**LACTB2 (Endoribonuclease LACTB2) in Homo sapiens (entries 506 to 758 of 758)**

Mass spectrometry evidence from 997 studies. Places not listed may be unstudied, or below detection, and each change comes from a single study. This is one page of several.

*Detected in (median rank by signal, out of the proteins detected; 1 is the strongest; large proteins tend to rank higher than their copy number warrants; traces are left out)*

- monocyte-derived mature dendritic cells (Homo sapiens with Human alphaherpesvirus 2) [no. 2400 of 3800 (1 study)]
- MDA-MB-415 cells [no. 2500 of 4000 (1 study)]
- astrocytes (Homo sapiens with Severe acute respiratory syndrome coronavirus 2) [no. 2900 of 5600 (1 study)]
- CD8+ CAR-T cells [no. 3200 of 6400 (1 study)]
- neural stem cells [no. 3600 of 8400 (2 studies, 3200 to 4100)]
- KGN cells [no. 2600 of 4200 (2 studies, 2300 to 2900)]
- ARPE-19 cells [no. 3200 of 6600 (2 studies)]
- EA.hy926 cells [no. 3500 of 7900 (2 studies, 2900 to 4100)]
- Merkel cell carcinoma xenograft tumor (Homo sapiens with Mus musculus) [no. 4100 of 11000 (1 study)]
- mature monocyte-derived dendritic cells [no. 2400 of 3800 (1 study)]
- pelvis [no. 3000 of 5400 (1 study)]
- neurons [no. 3000 of 5800 (1 study)]
- embryonic stem cells [no. 3400 of 7200 (5 studies, 1700 to 4500)]
- PNT1A cells [no. 2900 of 5300 (1 study)]
- ERα-CALUX cells [no. 2800 of 4700 (1 study)]
- liver sinusoidal endothelial cells [no. 3400 of 6800 (1 study)]
- exocrine pancreas parenchyma [no. 3100 of 5900 (1 study)]
- cardiac fibroblasts [no. 2600 of 3900 (1 study)]
- tumor pericytes [no. 3100 of 5600 (1 study)]
- rectal cancer [no. 2600 of 4000 (1 study)]
- colorectal adenoma [no. 3000 of 5200 (2 studies, 2400 to 3600)]
- induced neurons [no. 3600 of 7600 (3 studies, 2800 to 6000)]
- colon goblet cells [no. 3400 of 6800 (1 study)]
- meibomian gland carcinoma cells [no. 2500 of 3800 (1 study)]
- HBEC3-KT cells [no. 2800 of 4600 (1 study)]
- blood neutrophils [no. 2600 of 3800 (3 studies, 1900 to 2600)]
- umbilical vein endothelial cells [no. 2800 of 4700 (2 studies, 2000 to 3700)]
- Hs 578T cells [no. 3200 of 5800 (1 study)]
- PeTa cells [no. 2500 of 3700 (1 study)]
- femoral artery [no. 2500 of 3600 (1 study)]
- 1BR3-hTERT cells [no. 3600 of 7400 (1 study)]
- peripheral blood leukemia cells [no. 3100 of 5600 (3 studies, 2900 to 3600)]
- pelvis bone marrow [no. 3100 of 5500 (1 study)]
- HepAD38 cells [no. 2800 of 4400 (1 study)]
- bone marrow mesenchymal stem cells [no. 3500 of 7100 (1 study)]
- astrocytes [no. 3100 of 5600 (1 study)]
- right atrial appendage [no. 2600 of 3900 (1 study)]
- C-28/I2 cells [no. 2600 of 3800 (1 study)]
- peripheral blood AML blasts [no. 3200 of 5500 (1 study)]
- diffuse intrinsic pontine glioma cells [no. 2600 of 3800 (1 study)]
- N/TERT-1 keratinocytes [no. 3600 of 6900 (1 study)]
- MOLT-4 cells [no. 3400 of 6100 (1 study)]
- Ishikawa cells [no. 3200 of 5400 (2 studies, 2100 to 4200)]
- glioblastoma cells [no. 3700 of 7200 (3 studies, 2700 to 4000)]
- breast [no. 3500 of 6600 (2 studies, 3400 to 3600)]
- aortic endothelial cells [no. 3400 of 6100 (2 studies, 2300 to 4500)]
- organotypic epidermis [no. 3600 of 6700 (1 study)]
- hESC-derived organoids [no. 3700 of 7200 (1 study)]
- valve interstitial cells [no. 3800 of 7600 (1 study)]
- iPSC-derived astrocytes [no. 3400 of 6000 (2 studies, 2200 to 4600)]
- lentoid bodies [no. 4100 of 8700 (1 study)]
- occipital artery [no. 2800 of 4200 (1 study)]
- T-ALL cells [no. 3800 of 7500 (1 study)]
- GP2d cells [no. 3500 of 6200 (1 study)]
- ovarian carcinoma [no. 2900 of 4400 (1 study)]
- SK-N-SH cells (Homo sapiens with Severe acute respiratory syndrome coronavirus 2) [no. 3000 of 4600 (1 study)]
- RH36 cells [no. 2900 of 4300 (1 study)]
- HLE-B3 cells [no. 3000 of 4600 (1 study)]
- stem cell-derived islets [no. 3100 of 4700 (1 study)]
- transplanted colon organoids [no. 3700 of 6700 (1 study)]
- vertebra bone marrow [no. 3300 of 5400 (1 study)]
- T2 cells [no. 3100 of 4700 (1 study)]
- LPS141 cells [no. 3700 of 6600 (1 study)]
- N/TERT keratinocytes [no. 3100 of 4700 (1 study)]
- iPS cells [no. 3000 of 4300 (3 studies, 2300 to 3300)]
- iPSC-derived neural cells [no. 4200 of 8300 (1 study)]
- pancreatic neuroendocrine neoplasm [no. 3800 of 7000 (1 study)]
- BT40 cells [no. 3200 of 4600 (1 study)]
- head and neck squamous cell carcinoma tumor [no. 4500 of 9200 (1 study)]
- DKFZ-BT66 cells [no. 3500 of 5700 (1 study)]
- HUVEC [no. 4000 of 7500 (4 studies, 3500 to 4700)]
- myotubes [no. 3200 of 4800 (1 study)]
- kidney endothelial cells [no. 4300 of 8500 (1 study)]
- MCF10A cells [no. 4000 of 7300 (4 studies, 2700 to 4700)]
- 1321N1 cells [no. 4900 of 11000 (1 study)]
- MAST109 cells [no. 4400 of 8700 (1 study)]
- brain organoids (Homo sapiens with Oropouche virus) [no. 3400 of 5200 (1 study)]
- brain endothelial cells [no. 4500 of 8500 (1 study)]
- iPSC-derived midbrain dopaminergic neurons [no. 4000 of 6800 (2 studies, 3600 to 4400)]
- KCNR cells [no. 4500 of 8700 (1 study)]
- CD4+ CAR-T cells [no. 3500 of 5100 (1 study)]
- Mast97 cells [no. 4600 of 8700 (1 study)]
- cardiac endothelial cells [no. 4500 of 8400 (1 study)]
- placenta barrier model [no. 4200 of 7000 (1 study)]
- blood outgrowth endothelial cells [no. 4600 of 8300 (1 study)]
- VL-17A cells [no. 3900 of 6100 (1 study)]
- iPSC-derived endothelial cells [no. 4200 of 6700 (1 study)]
- liver endothelial cells [no. 4800 of 8400 (1 study)]
- D283 Med cells [no. 5100 of 9600 (1 study)]
- OCI-Ly1 cells [no. 4700 of 7900 (1 study)]
- endothelial colony forming cells [no. 4800 of 8300 (1 study)]
- cardiac organoids [no. 4300 of 6600 (1 study)]
- lung endothelial cells [no. 4900 of 8500 (1 study)]
- LX-2 cells [no. 4700 of 7300 (2 studies, 4600 to 4800)]
- iPSC-derived cardiac cells [no. 4600 of 6800 (1 study)]
- iPSC-derived neurons [no. 5000 of 7600 (2 studies, 4200 to 5800)]
- cultured breast cell line [no. 4800 of 6900 (1 study)]

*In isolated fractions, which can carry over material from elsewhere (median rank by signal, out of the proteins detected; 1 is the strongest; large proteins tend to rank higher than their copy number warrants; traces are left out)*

- SW480 cells, culture medium [no. 360 of 5100 (1 study)]
- LS1034 cells, culture medium [no. 570 of 5700 (1 study)]
- hippocampus, lysis buffer extract [no. 640 of 4300 (1 study)]
- BxPC-3 cells, culture medium [no. 560 of 2600 (1 study)]
- HT-29 cells, culture medium [no. 510 of 2200 (1 study)]
- PC-3 cells, membranes [no. 750 of 4600 (1 study)]
- MOLM-13 cells, mitochondria [no. 540 of 2100 (1 study)]
- pancreatic ductal adenocarcinoma cells, secretome [no. 680 of 3100 (1 study)]
- HEK293F cells, cytoplasm [no. 930 of 5700 (1 study)]
- colorectal cancer cell lines, culture medium [no. 860 of 4100 (1 study)]
- fibroblasts, cytosol [no. 1100 of 6100 (1 study)]
- 3D bone model, culture medium [no. 660 of 2300 (1 study)]
- retina, lysis buffer extract [no. 930 of 4400 (1 study)]
- fibroblasts, cytosol (Homo sapiens with Murine respirovirus) [no. 1100 of 5900 (1 study)]
- Huh7 cells, cytoplasm [no. 1100 of 5700 (1 study)]
- pancreatic cancer cell lines, culture medium [no. 970 of 4100 (1 study)]
- retinal pigment epithelium, mitochondria-enriched fraction [no. 1000 of 4100 (1 study)]
- liver, low-speed pellet [no. 1000 of 3600 (1 study)]
- lung cancer cell lines, culture medium [no. 1100 of 4100 (1 study)]
- cancer-associated fibroblasts, culture medium [no. 1100 of 4100 (1 study)]
- naive pluripotent stem cells, chromatin [no. 1400 of 5600 (1 study)]
- IMR-90 cells, soluble fraction [no. 2100 of 7100 (1 study)]

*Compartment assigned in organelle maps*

- mitochondrion [MRC-5 cells, U2OS cells, HEK293 cells, SGBS adipocytes]
- cytosol (UniProt gives mitochondrion) [U2OS cells, NCI-H2009 cells, SGBS preadipocytes]
- cytosol, including cytoskeleton (UniProt gives mitochondrion) [HCC827 cells, NCI-H322 cells]

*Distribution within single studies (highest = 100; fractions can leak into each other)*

- biliary tract cancer cell lines 100, kidney cancer cell lines 46, prostate cancer cell lines 41, endometrium cancer cell lines 22, down to soft tissue cancer cell lines 11
- SK-BR-3 cells 100, HCC1569 cells 24, LCC2 cells 24, BT-549 cells 22, down to HCC1187 cells 15
- hepatocytes 100, Kupffer cells 12, hepatic stellate cells 7, liver sinusoidal endothelial cells 6
- HT-29 cells 100, RKO cells 58, induced pluripotent stem cells 25
- A-498 cells 100, Caki-2 cells 74, ACHN cells 69, Caki-1 cells 49, down to ECRF24 cells 32
- T47D cells 100, HCC1937 cells 77, MCF7 cells 24, MDA-MB-415 cells 8, down to BT-20 cells 4
- MOLM-13 cells 100, MM1 cells 89, ML-2 cells 52, U-937 cells 50, down to NB4 cells 1
- SK-MEL-3 cells 100, G-361 cells 81, SK-MEL-1 cells 80, A375 cells 70, down to RPMI-7951 cells 35
- SEM cells 100, MOLT-16 cells 92, NALM-16 cells 88, BE-13 cells 80, down to COG-LL-394h cells 9
- NUGC cells 100, MKN cells 47
- HEK293T cells 100, CAL-33 cells 94, SK-N-AS cells 60, Jurkat cells 43
- pelvis 100, vertebra 54, skull 48
- HCT116 cells 100, HEK293T cells 64, U2OS cells 46, RPE1 cells 40
- HuH-1 cells 100, Huh7 cells 65, HuH-6 cells 57, PH5CH hepatocytes 45, down to SNU-387 cells 9
- K562 cells 100, LPS141 cells 87, SK-MEL-2 cells 84, NCI-H2030 cells 82, down to Jurkat cells 37
- Panc 10.05 cells 100, HPAC cells 45, AsPC-1 cells 45, PANC-1 cells 44, down to MIA PaCa-2 cells 13
- A549 cells 100, LNCaP cells 73, RKO cells 56, HepG2 cells 18, down to Jurkat cells 9
- HuH-1 cells 100, PH5CM-LTb1 cells 66, Huh7 cells 65, Huh-6 cells 57, down to SNU-387 cells 9
- NCI-H1975 cells culture medium 100, NCI-H1437 cells culture medium 99, NCI-H23 cells culture medium 23
- CaOV3 cells 100, KURAMOCHI cells 68, NIH:OVCAR-3 cells 60, SK-OV-3 cells 56, down to IGROV1 cells 8
- fractions of HEK293T cells: REEP5-positive ER membrane vesicles 100, microsomes 50, whole 50
- fractions of MDA-MB-231 cells: motile vesicles 100, blebbisomes 62, large extracellular vesicles 41, small extracellular vesicles 7

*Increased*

- bleomycin (60 ug/mL, 72 h) vs DMSO control [human A549 lung adenocarcinoma cells]: 1.6× (n=5)
- EBV infection (4 days) vs uninfected [primary B cells isolated from human peripheral blood and cultured]: 1.6× (n=3)
- EBV infection (7 days) vs uninfected [primary B cells isolated from human peripheral blood and cultured]: 1.6× (n=3)
- EBV infection (14 days) vs uninfected [primary B cells isolated from human peripheral blood and cultured]: 1.6× (n=3)
- EBV infection (28 days) vs uninfected [primary B cells isolated from human peripheral blood and cultured]: 1.6× (n=3)
- triple-negative breast tumor vs matched adjacent non-tumor tissue [surgically resected breast tissue from patients with triple-negative breast cancer]: 1.8× (n=9)
- BT-549 triple-negative breast cancer cells vs non-tumorigenic MCF-10A cells [human BT-549 breast cancer cells vs human MCF-10A breast epithelial cells]: 10× (n=9)
- hESC-macrophage engraftment vs no macrophages, day 3 [engineered cardiac microtissues from human embryonic stem cell-derived cardiomyocytes and fibroblasts]: 1.6× (n=7)
- primary colorectal cancer tumour vs normal colon tissue [formalin-fixed paraffin-embedded tissue from colorectal cancer patients]: 2.2× (n=16)
- differentiated cells vs stem cells [differentiated epithelial cells of human colon organoids grown in vitro vs stem cells of human colon organoids grown in vitro]: 1.6× (n=3)
- p53 and p62 double knockdown vs control shRNA [cultured human cancer cells carrying mutant p53 R273H]: 1.6× (n=2)
- rosiglitazone vs solvent control [adipocytes differentiated in culture from stromal vascular fraction cells of human subcutaneous adipose tissue]: 8.4× (n=7)
- neoplastic parenchyma vs histologically healthy acinar parenchyma [microdissected parenchymal regions of pancreas from pancreatic ductal adenocarcinoma patients]: 2.6× (n=9)
- 5 µM FRB44 vs untreated [patient-derived GNS166 glioma stem cells cultured as adherent neural stem cell cultures]: 1.7× (n=4)
- 5 µM FRB56 vs untreated [patient-derived GNS166 glioma stem cells cultured as adherent neural stem cell cultures]: 1.9× (n=4)
- gefitinib-resistant HCC827/GR vs parental HCC827 [human HCC827 lung adenocarcinoma cells]: 5.6× (n=3)
- MRPS27 knockout vs wild type [human HEK293 cells]: 1.6× (n=4)
- MG132 vs DMSO in cysteine-free medium [human HEK293T cells]: 2.5× (n=4)
- MLN4924 vs DMSO in cysteine-free medium [human HEK293T cells]: 2.3× (n=4)
- narciclasine (24 h) vs DMSO [human HMC3 microglial cells]: 1.9× (n=3)
- Torin2 (24 h) vs DMSO [human HMC3 microglial cells]: 2.1× (n=3)
- dengue virus 2 infection vs mock, in empty-vector control cells [human Huh7.5 hepatoma cells transduced with lentivirus]: 1.6× (n=5)
- Inflachromene (5 days) vs untreated [proliferative early-passage human IMR90 lung fibroblasts]: 2.2× (n=3)
- induced hepatocytes vs iPSCs, both control [induced hepatocytes differentiated from human iPSCs in culture vs human induced pluripotent stem cells]: 1.8× (n=5)
- day 2 vs day 0 of neuronal differentiation [H9 human embryonic stem cells differentiating into induced neurons by NGN2 induction]: 1.3× (n=2)
- day 4 vs day 0 of neuronal differentiation [H9 human embryonic stem cells differentiating into induced neurons by NGN2 induction]: 1.3× (n=2)
- day 1 vs day 0 of doxycycline-induced NGN3 differentiation [human NGN3-inducible iPSC-derived neurons (NGN3m line) differentiated in culture]: 1.7× (n=3)
- day 17 of differentiation vs day 0 iPSCs [human Ff-I01 iPSCs differentiated into hepatocyte-like cells in 2D culture]: 2× (n=2)
- day 21 of differentiation vs day 0 iPSCs [human Ff-I01 iPSCs differentiated into hepatocyte-like cells in 2D culture]: 4.1× (n=3)
- lung adenocarcinoma vs squamous cell carcinoma [formalin-fixed paraffin-embedded non-small cell lung cancer tissue]: 1.6× (n=14)
- STARD7 shRNA knockdown vs control shRNA [human MCF7 breast cancer cells]: 1.5× (n=3)
- MDA-MB-231 triple-negative breast cancer cells vs non-tumorigenic MCF-10A cells [human MDA-MB-231 breast cancer cells vs human MCF-10A breast epithelial cells]: 4.9× (n=9)
- radioresistant vs parental (radiosensitive) [human MDA-MB-231 triple-negative breast cancer cells]: 1.9× (n=3)
- radioresistant OE33R vs parental radiosensitive OE33P [human OE33 oesophageal adenocarcinoma cells]: 1.5× (n=4)
- MEK inhibitor (72 h) vs DMSO [human high-grade serous ovarian cancer cells]: 1.5× (n=3)
- day 59 duct-like organoids vs day 13 pancreatic progenitors [pancreatic cells differentiated in vitro from human embryonic stem cell line HUES8]: 1.6× (n=3)
- 500 nM brequinar (7 days) vs DMSO [human PaTu-8902 pancreatic cancer cells]: 1.3× (n=3)
- 5 uM brequinar (7 days) vs DMSO [human PaTu-8902 pancreatic cancer cells]: 1.7× (n=3)
- day 18 vs day 0 of neuronal induction, 2D culture [human ReNcell neural stem cells differentiated into neurons]: 1.5× (n=2)
- enlarged cells vs contact-inhibited cells, both in palbociclib for 6 days [human RPE1 cells arrested in G1 with palbociclib]: 1.4× (n=3)
- rosiglitazone vs DMSO (4 days) [in vitro differentiated human SGBS adipocytes]: 1.5× (n=4)
- 10 µM TBBPS vs DMSO (4 days) [in vitro differentiated human SGBS adipocytes]: 1.6× (n=4)
- 10 µM TCBPS vs DMSO (4 days) [in vitro differentiated human SGBS adipocytes]: 1.6× (n=4)
- rosiglitazone vs DMSO (8 days) [in vitro differentiated human SGBS adipocytes]: 2.2× (n=3); this study has 2 more such comparisons
- FT671 vs DMSO, undifferentiated [human SH-SY5Y neuroblastoma cells]: 1.8× (n=3)
- differentiation for 10 days vs undifferentiated, wild type [human SH-SY5Y neuroblastoma cells]: 3.6× (n=3)
- early-onset Alzheimer's disease vs age-matched cognitively unimpaired younger controls [post-mortem middle temporal lobe grey matter from human donors]: 2.6× (n=11)
- aging vs control [human WI-38 fibroblast cells]: 1.6×

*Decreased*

- PeS-9 (4 µM, 48 h) vs DMSO vehicle [human 22Rv1 prostate cancer cells]: 1.5× (n=3)
- doxycycline-induced EWSR1-FLI1 knockdown vs untreated [human A673 Ewing sarcoma cells with doxycycline-inducible EWSR1-FLI1 shRNA]: 1.6× (n=3)
- term vs second trimester gestation [extracellular vesicles isolated from human amniotic fluid]: 6.2× (n=6)
- 3D culture vs 2D culture [human C3A hepatocellular carcinoma cells]: 1.6× (n=3)
- ERRα shRNA knockdown vs control shRNA [human Caki-1 clear cell renal carcinoma cells]: 2.2× (n=3)
- cortical organoids (IDMA medium) vs undifferentiated iPSCs [10-week cortical organoids differentiated from human induced pluripotent stem cells vs human induced pluripotent stem cells (UCLiOO017-A-1 line)]: 3× (n=3)
- cortical organoids (BrainPhys medium) vs undifferentiated iPSCs [10-week cortical organoids differentiated from human induced pluripotent stem cells vs human induced pluripotent stem cells (UCLiOO017-A-1 line)]: 2.1× (n=3)
- leader vs follower subpopulation [conditioned medium of human H1299 leader subpopulation cells vs conditioned medium of human H1299 follower subpopulation cells]: 1.8× (n=4)
- HNF4A DNA-binding domain deletion vs wild type, at day 16 [immature hepatocytes (day 16 of differentiation) derived from human embryonic stem cells]: 1.8× (n=4)
- Ngn2-induced neurons (18 days) vs hiPSCs [human hiPSC-derived Ngn2-induced neurons vs human hiPSCs]: 3.9× (n=2)
- day 12 vs day 0 of neuronal differentiation [H9 human embryonic stem cells differentiating into induced neurons by NGN2 induction]: 1.3× (n=2)
- day 14 of neuronal induction vs undifferentiated iPSCs [human iPSC-derived cells carrying doxycycline-inducible NGN2, cultured feeder-free]: 1.9× (n=3)
- passage 0 vs day 17 of differentiation [human induced pluripotent stem cells differentiated into keratinocytes in culture]: 1.6× (n=5)
- day 5 vs day 3 of doxycycline-induced NGN3 differentiation [human NGN3-inducible iPSC-derived neurons (NGN3m line) differentiated in culture]: 2.4× (n=3)
- day 7 of differentiation vs day 0 iPSCs [human Ff-I01 iPSCs differentiated into hepatocyte-like cells in 2D culture]: 1.9× (n=3)
- day 9 of differentiation vs day 0 iPSCs [human Ff-I01 iPSCs differentiated into hepatocyte-like cells in 2D culture]: 1.8× (n=3)
- 10-fold excess cysteine vs complete medium (24 h) [human K562 cells]: 1.6× (n=4)
- chromophobe renal cell carcinoma tumour vs adjacent healthy kidney tissue [adjacent non-tumour kidney tissue from patients with chromophobe renal cell carcinoma]: 2.2× (n=10)
- day 34 vs day 22 of differentiation [kidney organoids differentiated from human induced pluripotent stem cells]: 1.6× (n=3)
- day 15 of differentiation vs day 0, wild type [human LUHMES cells differentiated towards neurons in culture]: 3× (n=3)
- squamous cell carcinoma vs adenocarcinoma [early-stage non-small cell lung cancer tumours]: 1.4× (n=32)
- large cell neuroendocrine carcinoma vs adenocarcinoma [early-stage non-small cell lung cancer tumours]: 1.3× (n=10)
- co-culture with neural progenitor cells vs spheroids alone [human MCF-7 breast cancer cells FACS-sorted from 3D spheroids]: 1.3× (n=4)
- formalin-fixed paraffin-embedded vs fresh frozen preservation [WHO grade I meningioma tumour tissue from patients]: 1.7× (n=8)
- differentiated vs undifferentiated, wild type [human SH-SY5Y neuroblastoma cells]: 1.8× (n=3)
- day 90 vs day 60 [intact dorsal forebrain-enriched telencephalic organoids grown from human H9 embryonic stem cells]: 1.4× (n=3)
- hypospermatogenesis vs obstructive azoospermia with normal spermatogenesis [formalin-fixed paraffin-embedded testis biopsies from men with azoospermia]: 1.8× (n=9)
- Sertoli cell only syndrome vs obstructive azoospermia with normal spermatogenesis [formalin-fixed paraffin-embedded testis biopsies from men with azoospermia]: 2.6× (n=9)
- TNF plus Smac mimetic plus IDN-6556 (3 h) vs untreated [culture supernatant of human U937 cells]: 1.9× (n=4)

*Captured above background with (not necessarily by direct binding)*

- APEX2-ULK1 vs APEX2 alone, both with FIP200 siRNA [APEX2 proximity-labelling streptavidin pull-downs from human HEK293 Flp-In T-REx cells]: 2.4× (n=3)
- AMP-Rlig1 pull-down vs bead control, unstressed cells [pull-downs with recombinant AMP-Rlig1 from lysates of human HEK293 Rlig1-knockout cells vs pull-downs with beads alone from lysates of human HEK293 Rlig1-knockout cells]: quantified only in AMP-Rlig1 (n=3)
- K57A-Rlig1 pull-down vs bead control, unstressed cells [pull-downs with recombinant K57A-Rlig1 from lysates of human HEK293 Rlig1-knockout cells vs pull-downs with beads alone from lysates of human HEK293 Rlig1-knockout cells]: quantified only in K57A-Rlig1 (n=3)
- AMP-Rlig1 pull-down vs bead control, menadione-treated cells [pull-downs with recombinant AMP-Rlig1 from lysates of human HEK293 Rlig1-knockout cells vs pull-downs with beads alone from lysates of human HEK293 Rlig1-knockout cells]: quantified only in AMP-Rlig1 (n=3)
- K57A-Rlig1 pull-down vs bead control, menadione-treated cells [pull-downs with recombinant K57A-Rlig1 from lysates of human HEK293 Rlig1-knockout cells vs pull-downs with beads alone from lysates of human HEK293 Rlig1-knockout cells]: quantified only in K57A-Rlig1 (n=3)
- anti-TOMM20 antibody vs control IgG [antibody-guided proximity-labeling pull-downs from human HEK293T cells]: 6.8× (n=3)

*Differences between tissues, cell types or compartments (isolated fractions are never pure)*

- primary adipocytes vs stromal vascular fraction [Homo sapiens]: 1.9× higher (n=7)
- density fraction 4 (endo-lysosomal-enriched EVs) vs fraction 1 (plasma membrane-enriched EVs) [extracellular vesicles isolated by density gradient from postmortem brain tissue of individuals with Alzheimer's disease]: 1.7× lower (n=8)
- CAF secretome vs colorectal cancer cell secretome [Homo sapiens culture medium]: 1.5× lower (n=9)
- nucleus vs cytosol, resting cells [Homo sapiens CD4+ T cells]: 3× lower (n=3)
- membrane/organelle fraction vs cytosol, resting cells [Homo sapiens CD4+ T cells]: 1.4× lower (n=3)
- fibroblasts vs iPSCs [Homo sapiens]: 1.6× higher (n=3)
- foreskin fibroblasts vs H9 embryonic stem cells [Homo sapiens]: 1.4× higher (n=3)
- immortalized HCMEC/D3 cells vs primary HBMVEC [Homo sapiens]: 1.5× higher (n=3)
- nuclear fraction vs cytoplasmic fraction [Homo sapiens HEK293F cells]: quantified only in cytoplasm input (n=4)
- hepatic stellate cells vs hepatocytes [Homo sapiens]: 14× lower (n=3)
- HT-29 cells vs iPSCs [Homo sapiens]: 4× higher (n=3)
- Huh-7 Lunet hepatoma cells vs HEK293 cells [Homo sapiens]: 1.8× higher (n=4)
- hiPS cells vs HEK293 cells, both carrying inducible KRAB-dCas9 [Homo sapiens]: 2.5× lower (n=3)
- KURAMOCHI vs OVSAHO cells [Homo sapiens]: 2.2× higher (n=6)
- liver sinusoidal endothelial cells vs hepatocytes [Homo sapiens]: 16× lower (n=3)
- MoVes vs small EVs [extracellular vesicles from human MDA-MB-231 breast cancer cells]: 14× higher (n=3)
- nucleus vs whole cell input [human neural stem cells]: 1.9× lower (n=4)
- nucleus vs cytosol [human neural stem cells]: 2.4× lower (n=4)
- hSYN1::dTomato+ neurons vs SOX2::EGFP+ progenitors at day 40 [Homo sapiens]: 2× lower (n=3)
- hSYN1::dTomato+ neurons vs SOX2::EGFP+ progenitors at day 60 [Homo sapiens]: 2.4× lower (n=3)
- hSYN1::dTomato+ neurons vs SOX2::EGFP+ progenitors at day 90 [Homo sapiens]: 2.2× lower (n=3)
- hSYN1::dTomato+ neurons vs SOX2::EGFP+ progenitors at day 120 [Homo sapiens]: 1.8× lower (n=3)
- PC3 vs 22RV1 cells, both vehicle controls in full medium [Homo sapiens]: 2× higher (n=2)
- RKO cells vs iPSCs [Homo sapiens]: 2.3× higher (n=3)
- skull vs pelvis [Homo sapiens]: 2.1× lower (n=15)
- whole adipose tissue vs stromal vascular fraction [Homo sapiens]: 1.7× higher (n=7)